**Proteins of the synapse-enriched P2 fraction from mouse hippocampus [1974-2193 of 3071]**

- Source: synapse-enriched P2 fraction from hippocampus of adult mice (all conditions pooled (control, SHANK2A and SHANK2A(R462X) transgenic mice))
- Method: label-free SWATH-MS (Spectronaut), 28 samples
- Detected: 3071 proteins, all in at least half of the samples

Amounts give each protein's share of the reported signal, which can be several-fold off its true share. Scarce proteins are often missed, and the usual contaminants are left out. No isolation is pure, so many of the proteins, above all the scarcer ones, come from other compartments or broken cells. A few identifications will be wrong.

| rank | gene | accession | description | amount (ppm) | detected in |
| --- | --- | --- | --- | --- | --- |
| 1974 | Efr3a | Q8BG67 | Protein EFR3 homolog A | 44 | 28/28 |
| 1975 | Snx6 | Q6P8X1 | Sorting nexin-6 | 44 | 28/28 |
| 1976 | Deptor | Q570Y9 | DEP domain-containing mTOR-interacting protein | 44 | 17/28 |
| 1977 | Adss1 | P28650 | Adenylosuccinate synthetase isozyme 1 | 44 | 28/28 |
| 1978 | Mat2b | Q99LB6 | Methionine adenosyltransferase 2 subunit beta | 44 | 28/28 |
| 1979 | Trappc4 | Q9ES56 | Trafficking protein particle complex subunit 4 | 44 | 28/28 |
| 1980 | Snx5 | Q9D8U8 | Sorting nexin-5 | 44 | 28/28 |
| 1981 | Plpbp | Q9Z2Y8 | Pyridoxal phosphate homeostasis protein | 44 | 28/28 |
| 1982 | Fam131b | Q3TY60 | Protein FAM131B | 44 | 28/28 |
| 1983 | Adgrb3 | Q80ZF8 | Adhesion G protein-coupled receptor B3 | 44 | 28/28 |
| 1984 | Psmc6 | P62334 | 26S proteasome regulatory subunit 10B | 44 | 28/28 |
| 1985 | Impact | O55091 | Protein IMPACT | 44 | 28/28 |
| 1986 | Ak2 | Q9WTP6 | Adenylate kinase 2, mitochondrial | 44 | 28/28 |
| 1987 | Ap3s2 | Q8BSZ2 | AP-3 complex subunit sigma-2 | 43 | 28/28 |
| 1988 | Scn1a | A2APX8 | Sodium channel protein type 1 subunit alpha | 43 | 28/28 |
| 1989 | Kcnd3 | Q9Z0V1 | A-type voltage-gated potassium channel KCND3 | 43 | 28/28 |
| 1990 | Snx2 | Q9CWK8 | Sorting nexin-2 | 43 | 28/28 |
| 1991 | Frrs1l | B1AXV0 | DOMON domain-containing protein FRRS1L | 43 | 28/28 |
| 1992 | Drg2 | Q9QXB9 | Developmentally-regulated GTP-binding protein 2 | 43 | 28/28 |
| 1993 | Serpina3k | P07759 | Serine protease inhibitor A3K | 43 | 27/28 |
| 1994 | Ech1 | O35459 | Delta(3,5)-Delta(2,4)-dienoyl-CoA isomerase, mitochondrial | 43 | 28/28 |
| 1995 | Emc2 | Q9CRD2 | ER membrane protein complex subunit 2 | 43 | 28/28 |
| 1996 | S100b | P50114 | Protein S100-B | 43 | 27/28 |
| 1997 | Mrps27 | Q8BK72 | Small ribosomal subunit protein mS27 | 43 | 28/28 |
| 1998 | Kif3b | Q61771 | Kinesin-like protein KIF3B | 43 | 28/28 |
| 1999 | Nap1l4 | Q78ZA7 | Nucleosome assembly protein 1-like 4 | 43 | 28/28 |
| 2000 | Magi2 | Q9WVQ1 | Membrane-associated guanylate kinase, WW and PDZ domain-containing protein 2 | 43 | 28/28 |
| 2001 | Mydgf | Q9CPT4 | Myeloid-derived growth factor | 43 | 28/28 |
| 2002 | Pbdc1 | Q9D0B6 | Protein PBDC1 | 43 | 28/28 |
| 2003 | Kctd4 | Q9D7X1 | BTB/POZ domain-containing protein KCTD4 | 43 | 28/28 |
| 2004 | Tpm1 | G5E8R0 | Tropomyosin 1, alpha | 43 | 28/28 |
| 2005 | Selenbp2/Selenbp1 | Q63836 | Selenium-binding protein 2 | 43 | 28/28 |
| 2006 | Gfm1 | Q8K0D5 | Elongation factor G, mitochondrial | 43 | 28/28 |
| 2007 | Scarb2 | O35114 | Lysosome membrane protein 2 | 43 | 28/28 |
| 2008 | Phactr1 | Q2M3X8 | Phosphatase and actin regulator 1 | 43 | 28/28 |
| 2009 | Ptprn2 | P80560 | Receptor-type tyrosine-protein phosphatase N2 | 43 | 28/28 |
| 2010 | Taok1 | Q5F2E8 | Serine/threonine-protein kinase TAO1 | 43 | 28/28 |
| 2011 | Pde1b | Q01065 | Dual specificity calcium/calmodulin-dependent 3',5'-cyclic nucleotide phosphodiesterase 1B | 43 | 28/28 |
| 2012 | Arhgef6 | Q8K4I3 | Rho guanine nucleotide exchange factor 6 | 43 | 28/28 |
| 2013 | Carmil2 | Q3V3V9 | Capping protein, Arp2/3 and myosin-I linker protein 2 | 42 | 28/28 |
| 2014 | Mtmr2 | Q9Z2D1 | Phosphatidylinositol-3,5-bisphosphate 3-phosphatase MTMR2 | 42 | 28/28 |
| 2015 | Anxa3 | O35639 | Annexin A3 | 42 | 28/28 |
| 2016 | Ap1m1 | P35585 | AP-1 complex subunit mu-1 | 42 | 28/28 |
| 2017 | Plch2 | A2AP18 | 1-phosphatidylinositol 4,5-bisphosphate phosphodiesterase eta-2 | 42 | 28/28 |
| 2018 | Lrpap1 | P55302 | Alpha-2-macroglobulin receptor-associated protein | 42 | 28/28 |
| 2019 | Tdrkh | Q80VL1 | Tudor and KH domain-containing protein | 42 | 28/28 |
| 2020 | Gpr37 | Q9QY42 | Prosaposin receptor GPR37 | 42 | 28/28 |
| 2021 | Tnik | P83510 | Traf2 and NCK-interacting protein kinase | 42 | 28/28 |
| 2022 | Dtna | Q9D2N4 | Dystrobrevin alpha | 42 | 28/28 |
| 2023 | Tanc2 | A2A690 | Protein TANC2 | 42 | 28/28 |
| 2024 | Ndufaf2 | Q59J78 | NADH dehydrogenase [ubiquinone] 1 alpha subcomplex assembly factor 2 | 42 | 28/28 |
| 2025 | Agpat5 | Q9D1E8 | 1-acyl-sn-glycerol-3-phosphate acyltransferase epsilon | 42 | 28/28 |
| 2026 | Adk | P55264 | Adenosine kinase | 42 | 28/28 |
| 2027 | Myh14 | Q6URW6 | Myosin-14 | 42 | 28/28 |
| 2028 | Pitrm1 | Q8K411 | Presequence protease, mitochondrial | 42 | 28/28 |
| 2029 | Matn4 | O89029 | Matrilin-4 | 42 | 27/28 |
| 2030 | Psmd3 | P14685 | 26S proteasome non-ATPase regulatory subunit 3 | 42 | 28/28 |
| 2031 | Atp6v1g1 | Q9CR51 | V-type proton ATPase subunit G 1 | 42 | 28/28 |
| 2032 | Acp2 | P24638 | Lysosomal acid phosphatase | 42 | 28/28 |
| 2033 | Plcl2 | Q8K394 | Inactive phospholipase C-like protein 2 | 42 | 28/28 |
| 2034 | Syt11 | Q9R0N3 | Synaptotagmin-11 | 42 | 28/28 |
| 2035 | Fahd1 | Q8R0F8 | Oxaloacetate tautomerase FAHD1, mitochondrial | 42 | 28/28 |
| 2036 | Vat1l | Q80TB8 | Synaptic vesicle membrane protein VAT-1 homolog-like | 42 | 28/28 |
| 2037 | Wdr45b | Q9CR39 | WD repeat domain phosphoinositide-interacting protein 3 | 42 | 28/28 |
| 2038 | Cars2 | Q8BYM8 | Probable cysteine--tRNA ligase, mitochondrial | 41 | 28/28 |
| 2039 | Kcna6 | Q61923 | Potassium voltage-gated channel subfamily A member 6 | 41 | 28/28 |
| 2040 | Trhde | Q8K093 | Thyrotropin-releasing hormone-degrading ectoenzyme | 41 | 28/28 |
| 2041 | Pdpr | Q7TSQ8 | Pyruvate dehydrogenase phosphatase regulatory subunit, mitochondrial | 41 | 28/28 |
| 2042 | Tbc1d24 | Q3UUG6 | TBC1 domain family member 24 | 41 | 28/28 |
| 2043 | Slc14a1 | Q8VHL0 | Urea transporter 1 | 41 | 28/28 |
| 2044 | Acot11 | Q8VHQ9 | Acyl-coenzyme A thioesterase 11 | 41 | 28/28 |
| 2045 | Acsl5 | Q8JZR0 | Long-chain-fatty-acid--CoA ligase 5 | 41 | 25/28 |
| 2046 | Rab12 | P35283 | Ras-related protein Rab-12 | 41 | 28/28 |
| 2047 | Wipi2 | Q80W47 | WD repeat domain phosphoinositide-interacting protein 2 | 41 | 28/28 |
| 2048 | Rabl6 | Q5U3K5 | Rab-like protein 6 | 41 | 28/28 |
| 2049 | Api5 | O35841 | Apoptosis inhibitor 5 | 41 | 28/28 |
| 2050 | Asap1 | Q9QWY8 | Arf-GAP with SH3 domain, ANK repeat and PH domain-containing protein 1 | 41 | 28/28 |
| 2051 | Dcc | P70211 | Netrin receptor DCC | 41 | 28/28 |
| 2052 | Strip1 | Q8C079 | Striatin-interacting protein 1 | 41 | 28/28 |
| 2053 | S100a1 | P56565 | Protein S100-A1 | 41 | 28/28 |
| 2054 | Wdr54 | Q9R0D8 | WD repeat-containing protein 54 | 41 | 28/28 |
| 2055 | Pgrmc2 | Q80UU9 | Membrane-associated progesterone receptor component 2 | 41 | 28/28 |
| 2056 | Cnpy2 | Q9QXT0 | Protein canopy homolog 2 | 41 | 28/28 |
| 2057 | Cfap418 | Q3UJP5 | Cilia- and flagella-associated protein 418 | 41 | 27/28 |
| 2058 | Pmpcb | Q9CXT8 | Mitochondrial-processing peptidase subunit beta | 41 | 28/28 |
| 2059 | Wipf2 | Q6PEV3 | WAS/WASL-interacting protein family member 2 | 41 | 28/28 |
| 2060 | Wbp2 | P97765 | WW domain-binding protein 2 | 40 | 28/28 |
| 2061 | Mfsd4a | Q6PDC8 | Major facilitator superfamily domain-containing protein 4A | 40 | 28/28 |
| 2062 | Stxbp3 | Q60770 | Syntaxin-binding protein 3 | 40 | 28/28 |
| 2063 | G6pdx | Q00612 | Glucose-6-phosphate 1-dehydrogenase X | 40 | 28/28 |
| 2064 | Klc1 | O88447 | Kinesin light chain 1 | 40 | 28/28 |
| 2065 | Rasa3 | Q60790 | Ras GTPase-activating protein 3 | 40 | 28/28 |
| 2066 | Pdcd10 | Q8VE70 | Programmed cell death protein 10 | 40 | 28/28 |
| 2067 | Mark4 | Q8CIP4 | MAP/microtubule affinity-regulating kinase 4 | 40 | 28/28 |
| 2068 | Nrxn2 | E9Q7X7 | Neurexin-2 | 40 | 28/28 |
| 2069 | Ccdc22 | Q9JIG7 | Coiled-coil domain-containing protein 22 | 40 | 28/28 |
| 2070 | Lclat1 | Q3UN02 | Lysocardiolipin acyltransferase 1 | 40 | 28/28 |
| 2071 | Sec14l2 | Q99J08 | SEC14-like protein 2 | 40 | 28/28 |
| 2072 | Vps13c | Q8BX70 | Intermembrane lipid transfer protein VPS13C | 40 | 28/28 |
| 2073 | Rdx | P26043 | Radixin | 40 | 28/28 |
| 2074 | Rab27b | Q99P58 | Ras-related protein Rab-27B | 40 | 28/28 |
| 2075 | Lmbrd2 | Q8C561 | G-protein coupled receptor-associated protein LMBRD2 | 40 | 28/28 |
| 2076 | Capn2 | O08529 | Calpain-2 catalytic subunit | 40 | 28/28 |
| 2077 | Avl9 | Q80U56 | Late secretory pathway protein AVL9 homolog | 40 | 27/28 |
| 2078 | Dis3l2 | Q8CI75 | DIS3-like exonuclease 2 | 40 | 22/28 |
| 2079 | Rp2 | Q9EPK2 | Protein XRP2 | 40 | 28/28 |
| 2080 | Creld1 | Q91XD7 | Protein disulfide isomerase Creld1 | 40 | 28/28 |
| 2081 | Plscr3 | Q9JIZ9 | Phospholipid scramblase 3 | 40 | 28/28 |
| 2082 | Tubg2/Tubg1 | Q8VCK3 | Tubulin gamma-2 chain | 40 | 28/28 |
| 2083 | Gabra3 | P26049 | Gamma-aminobutyric acid receptor subunit alpha-3 | 40 | 28/28 |
| 2084 | Eif2s1 | Q6ZWX6 | Eukaryotic translation initiation factor 2 subunit 1 | 40 | 28/28 |
| 2085 | Rab24 | P35290 | Ras-related protein Rab-24 | 40 | 28/28 |
| 2086 | Hcn2 | O88703 | Potassium/sodium hyperpolarization-activated cyclic nucleotide-gated channel 2 | 40 | 28/28 |
| 2087 | Mrpl44 | Q9CY73 | Large ribosomal subunit protein mL44 | 40 | 28/28 |
| 2088 | Relch | Q148V7 | RAB11-binding protein RELCH | 40 | 28/28 |
| 2089 | Cacna2d2 | Q6PHS9 | Voltage-dependent calcium channel subunit alpha-2/delta-2 | 40 | 28/28 |
| 2090 | Ewsr1 | Q61545 | RNA-binding protein EWS | 39 | 28/28 |
| 2091 | Qki | Q9QYS9 | KH domain-containing RNA-binding protein QKI | 39 | 28/28 |
| 2092 | Sec31a | Q3UPL0 | Protein transport protein Sec31A | 39 | 28/28 |
| 2093 | Fam177a1 | Q8BR63 | Protein FAM177A1 | 39 | 28/28 |
| 2094 | Eif3l | Q8QZY1 | Eukaryotic translation initiation factor 3 subunit L | 39 | 28/28 |
| 2095 | Slc22a23 | Q3UHH2 | Solute carrier family 22 member 23 | 39 | 28/28 |
| 2096 | Cpt2 | P52825 | Carnitine O-palmitoyltransferase 2, mitochondrial | 39 | 28/28 |
| 2097 | Eif3h | Q91WK2 | Eukaryotic translation initiation factor 3 subunit H | 39 | 28/28 |
| 2098 | Brsk1 | Q5RJI5 | Serine/threonine-protein kinase BRSK1 | 39 | 28/28 |
| 2099 | Pptc7 | Q6NVE9 | Protein phosphatase PTC7 homolog | 39 | 28/28 |
| 2100 | Cacna1a | P97445 | Voltage-dependent P/Q-type calcium channel subunit alpha-1A | 39 | 28/28 |
| 2101 | Rgs17 | Q9QZB0 | Regulator of G-protein signaling 17 | 39 | 27/28 |
| 2102 | Dag1 | Q62165 | Dystroglycan 1 | 39 | 28/28 |
| 2103 | Ppm1h | Q3UYC0 | Protein phosphatase 1H | 39 | 28/28 |
| 2104 | Gpx1 | P11352 | Glutathione peroxidase 1 | 39 | 28/28 |
| 2105 | Uqcc1 | Q9CWU6 | Ubiquinol-cytochrome c reductase complex assembly factor 1 | 39 | 28/28 |
| 2106 | Hax1 | O35387 | HCLS1-associated protein X-1 | 39 | 28/28 |
| 2107 | Plxnc1 | Q9QZC2 | Plexin-C1 | 39 | 28/28 |
| 2108 | Pea15 | Q62048 | Astrocytic phosphoprotein PEA-15 | 39 | 28/28 |
| 2109 | Arrb1 | Q8BWG8 | Beta-arrestin-1 | 39 | 28/28 |
| 2110 | Snx4 | Q91YJ2 | Sorting nexin-4 | 39 | 28/28 |
| 2111 | Cpox | P36552 | Oxygen-dependent coproporphyrinogen-III oxidase, mitochondrial | 39 | 28/28 |
| 2112 | Atg9a | Q68FE2 | Autophagy-related protein 9A | 39 | 28/28 |
| 2113 | Psd | Q5DTT2 | PH and SEC7 domain-containing protein 1 | 39 | 28/28 |
| 2114 | Ssbp1 | Q9CYR0 | Single-stranded DNA-binding protein, mitochondrial | 38 | 28/28 |
| 2115 | Mrpl37 | Q921S7 | Large ribosomal subunit protein mL37 | 38 | 28/28 |
| 2116 | Itgb1 | P09055 | Integrin beta-1 | 38 | 28/28 |
| 2117 | Ubqln1 | Q8R317 | Ubiquilin-1 | 38 | 28/28 |
| 2118 | Ndel1 | Q9ERR1 | Nuclear distribution protein nudE-like 1 | 38 | 28/28 |
| 2119 | Fibcd1 | A2AV25 | Fibrinogen C domain-containing protein 1 | 38 | 28/28 |
| 2120 | Mat2a | Q3THS6 | S-adenosylmethionine synthase isoform type-2 | 38 | 28/28 |
| 2121 | Eif3e | P60229 | Eukaryotic translation initiation factor 3 subunit E | 38 | 28/28 |
| 2122 | Eif2s3x/Eif2s3y | Q9Z0N1 | Eukaryotic translation initiation factor 2 subunit 3, X-linked | 38 | 28/28 |
| 2123 | Myo1d | Q5SYD0 | Unconventional myosin-Id | 38 | 28/28 |
| 2124 | Cyth3 | O08967 | Cytohesin-3 | 38 | 20/28 |
| 2125 | Wdr48 | Q8BH57 | WD repeat-containing protein 48 | 38 | 28/28 |
| 2126 | C2cd5 | Q7TPS5 | C2 domain-containing protein 5 | 38 | 28/28 |
| 2127 | Adgrg1 | Q8K209 | Adhesion G-protein coupled receptor G1 | 38 | 28/28 |
| 2128 | Mcee | Q9D1I5 | Methylmalonyl-CoA epimerase, mitochondrial | 38 | 28/28 |
| 2129 | Vps52 | Q8C754 | Vacuolar protein sorting-associated protein 52 homolog | 38 | 28/28 |
| 2130 | Adgrb2 | Q8CGM1 | Adhesion G protein-coupled receptor B2 | 38 | 28/28 |
| 2131 | Fgfr3 | Q61851 | Fibroblast growth factor receptor 3 | 38 | 27/28 |
| 2132 | Padi2 | Q08642 | Protein-arginine deiminase type-2 | 38 | 28/28 |
| 2133 | Taco1 | Q8K0Z7 | Translational activator of cytochrome c oxidase 1 | 38 | 28/28 |
| 2134 | Ptpmt1 | Q66GT5 | Phosphatidylglycerophosphatase and protein-tyrosine phosphatase 1 | 38 | 28/28 |
| 2135 | Gldc | Q91W43 | Glycine dehydrogenase (decarboxylating), mitochondrial | 38 | 28/28 |
| 2136 | Supv3l1 | Q80YD1 | ATP-dependent RNA helicase SUPV3L1, mitochondrial | 38 | 28/28 |
| 2137 | Csde1 | Q91W50 | Cold shock domain-containing protein E1 | 38 | 28/28 |
| 2138 | Slmap | Q3URD3 | Sarcolemmal membrane-associated protein | 38 | 28/28 |
| 2139 | Nln | Q91YP2 | Neurolysin, mitochondrial | 38 | 28/28 |
| 2140 | Stk25 | Q9Z2W1 | Serine/threonine-protein kinase 25 | 38 | 28/28 |
| 2141 | Guk1 | Q64520 | Guanylate kinase | 38 | 28/28 |
| 2142 | Becn1 | O88597 | Beclin-1 | 38 | 28/28 |
| 2143 | C1qtnf4 | Q8R066 | Complement C1q tumor necrosis factor-related protein 4 | 38 | 27/28 |
| 2144 | Rps26 | P62855 | Small ribosomal subunit protein eS26 | 38 | 28/28 |
| 2145 | Bles03 | Q8VD62 | UPF0696 protein C11orf68 homolog | 38 | 28/28 |
| 2146 | Zdhhc17 | Q80TN5 | Palmitoyltransferase ZDHHC17 | 38 | 28/28 |
| 2147 | Ttll12 | Q3UDE2 | Tubulin--tyrosine ligase-like protein 12 | 38 | 28/28 |
| 2148 | Ccdc92 | Q8VDN4 | Coiled-coil domain-containing protein 92 | 37 | 28/28 |
| 2149 | Aimp1 | P31230 | Aminoacyl tRNA synthase complex-interacting multifunctional protein 1 | 37 | 28/28 |
| 2150 | Dgkz | Q80UP3 | Diacylglycerol kinase zeta | 37 | 28/28 |
| 2151 | Gsn | P13020 | Gelsolin | 37 | 28/28 |
| 2152 | Fam81a | Q3UXZ6 | Protein FAM81A | 37 | 28/28 |
| 2153 | Cmpk2 | Q3U5Q7 | UMP-CMP kinase 2, mitochondrial | 37 | 28/28 |
| 2154 | Cdkl5 | Q3UTQ8 | Cyclin-dependent kinase-like 5 | 37 | 28/28 |
| 2155 | Marcks | P26645 | Myristoylated alanine-rich C-kinase substrate | 37 | 28/28 |
| 2156 | Sh3bgrl | Q9JJU8 | Adapter Sh3bgrl | 37 | 28/28 |
| 2157 | Msn | P26041 | Moesin | 37 | 28/28 |
| 2158 | Adcy1 | O88444 | Adenylate cyclase type 1 | 37 | 28/28 |
| 2159 | Scrn3 | Q3TMH2 | Secernin-3 | 37 | 28/28 |
| 2160 | Mapre1 | Q61166 | Microtubule-associated protein RP/EB family member 1 | 37 | 28/28 |
| 2161 | Vps33a | Q9D2N9 | Vacuolar protein sorting-associated protein 33A | 37 | 28/28 |
| 2162 | Stk39 | Q9Z1W9 | STE20/SPS1-related proline-alanine-rich protein kinase | 37 | 28/28 |
| 2163 | Araf | P04627 | Serine/threonine-protein kinase A-Raf | 37 | 28/28 |
| 2164 | Erlec1 | Q8VEH8 | Endoplasmic reticulum lectin 1 | 37 | 28/28 |
| 2165 | Uchl3/Uchl4 | Q9JKB1 | Ubiquitin carboxyl-terminal hydrolase isozyme L3 | 37 | 28/28 |
| 2166 | Manf | Q9CXI5 | Mesencephalic astrocyte-derived neurotrophic factor | 37 | 28/28 |
| 2167 | Ermp1 | Q3UVK0 | Endoplasmic reticulum metallopeptidase 1 | 37 | 28/28 |
| 2168 | Mapk8ip3 | Q9ESN9 | C-Jun-amino-terminal kinase-interacting protein 3 | 37 | 28/28 |
| 2169 | Pin1 | Q9QUR7 | Peptidyl-prolyl cis-trans isomerase NIMA-interacting 1 | 37 | 28/28 |
| 2170 | Dap3 | Q9ER88 | Small ribosomal subunit protein mS29 | 37 | 28/28 |
| 2171 | Uqcc2 | Q9CQY6 | Ubiquinol-cytochrome c reductase complex assembly factor 2 | 37 | 28/28 |
| 2172 | Cyp2d22 | Q9JKY7 | Cytochrome P450 | 37 | 28/28 |
| 2173 | Rab8a | P55258 | Ras-related protein Rab-8A | 37 | 28/28 |
| 2174 | Tbc1d10a | P58802 | TBC1 domain family member 10A | 37 | 25/28 |
| 2175 | Nol3 | Q9D1X0 | Nucleolar protein 3 | 36 | 28/28 |
| 2176 | Osbpl1a | Q91XL9 | Oxysterol-binding protein-related protein 1 | 36 | 28/28 |
| 2177 | Rhog | P84096 | Rho-related GTP-binding protein RhoG | 36 | 28/28 |
| 2178 | Me2 | Q99KE1 | NAD-dependent malic enzyme, mitochondrial | 36 | 28/28 |
| 2179 | Ptcd3 | Q14C51 | Small ribosomal subunit protein mS39 | 36 | 28/28 |
| 2180 | Pycr3 | Q9DCC4 | Pyrroline-5-carboxylate reductase 3 | 36 | 28/28 |
| 2181 | Wdr77 | Q99J09 | Methylosome protein WDR77 | 36 | 28/28 |
| 2182 | Coa7 | Q921H9 | Cytochrome c oxidase assembly factor 7 | 36 | 28/28 |
| 2183 | Cdc42bpb | Q7TT50 | Serine/threonine-protein kinase MRCK beta | 36 | 28/28 |
| 2184 | Mrpl47 | Q8K2Y7 | Large ribosomal subunit protein uL29m | 36 | 28/28 |
| 2185 | Clcn3 | P51791 | H(+)/Cl(-) exchange transporter 3 | 36 | 28/28 |
| 2186 | Hddc2 | Q3SXD3 | 5'-deoxynucleotidase HDDC2 | 36 | 28/28 |
| 2187 | Prps1 | Q9D7G0 | Ribose-phosphate pyrophosphokinase 1 | 36 | 26/28 |
| 2188 | Osbpl10/Osbpl11 | S4R1M9 | Oxysterol-binding protein-related protein 10 | 36 | 28/28 |
| 2189 | Cc2d1a | Q8K1A6 | Coiled-coil and C2 domain-containing protein 1A | 36 | 28/28 |
| 2190 | Akr1e2 | Q9DCT1 | 1,5-anhydro-D-fructose reductase | 36 | 28/28 |
| 2191 | Slitrk1 | Q810C1 | SLIT and NTRK-like protein 1 | 36 | 28/28 |
| 2192 | Slc25a42 | Q8R0Y8 | Mitochondrial coenzyme A transporter SLC25A42 | 36 | 28/28 |
| 2193 | Eipr1 | Q8K0G5 | EARP and GARP complex-interacting protein 1 | 36 | 28/28 |